== Ccdc39, Coiled-coil domain-containing protein 39, Mus musculus ==

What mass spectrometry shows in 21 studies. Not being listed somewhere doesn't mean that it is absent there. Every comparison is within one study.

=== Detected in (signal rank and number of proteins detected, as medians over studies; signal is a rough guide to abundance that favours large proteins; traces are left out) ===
• round spermatids | no. 730 of 6100 (2 studies, 410 to 1100)
• testis | no. 960 of 4800 (8 studies, middle half 540 to 1500)
• sperm | no. 1000 of 4600 (2 studies, 760 to 1300)
• cortical GFP-negative cells | no. 1200 of 4700 (1 study)
• forebrain | no. 2600 of 7600 (1 study)
• alveolar type 2 cells | no. 1800 of 3700 (1 study)
• lung | no. 4600 of 7900 (3 studies, 4100 to 5400)
• astrocytes | no. 4300 of 6800 (2 studies, 3900 to 4700)

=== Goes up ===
• early pachytene vs zygotene spermatocytes, in sorted male germ cells from mouse testis: 23x (n=3)
• early diplotene vs late pachytene spermatocytes, in sorted male germ cells from mouse testis: 1.6x (n=3)

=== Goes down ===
• human aromatase overexpression (AROM+) vs wild type, in testis of 11-month-old male mice: 2.1x (n=3)
• NHWD870 (4 mg/kg, 3 weeks) vs untreated, in testis of six-week-old male C57 mice: 1.5x (n=3)